== DAL80, Nitrogen regulatory protein DAL80 in Saccharomyces cerevisiae [P26343] ==

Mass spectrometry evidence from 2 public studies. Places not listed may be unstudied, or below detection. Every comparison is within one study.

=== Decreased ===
  atg13 deletion vs wild type, both under nitrogen starvation, in Saccharomyces cerevisiae W303-derived yeast cells: 1.5-fold (n=3)

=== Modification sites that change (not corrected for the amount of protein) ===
  S11 phosphorylation (P26343): rapamycin for 1 h vs untreated, in npr1 deletion cells, in Saccharomyces cerevisiae cells grown in synthetic dextrose complete medium: 10-fold higher (n=3)
  S15 phosphorylation (P26343): rapamycin for 1 h vs untreated, in npr1 deletion cells, in Saccharomyces cerevisiae cells grown in synthetic dextrose complete medium: 22-fold higher (n=3)
  S4 phosphorylation (P26343): rim15 deletion vs wild type, both treated with rapamycin for 1 h, in Saccharomyces cerevisiae cells grown in synthetic dextrose complete medium: 4.5-fold lower (n=3)
  S4 phosphorylation (P26343): rapamycin for 1 h vs untreated, in npr1 deletion cells, in Saccharomyces cerevisiae cells grown in synthetic dextrose complete medium: 35-fold higher (n=3)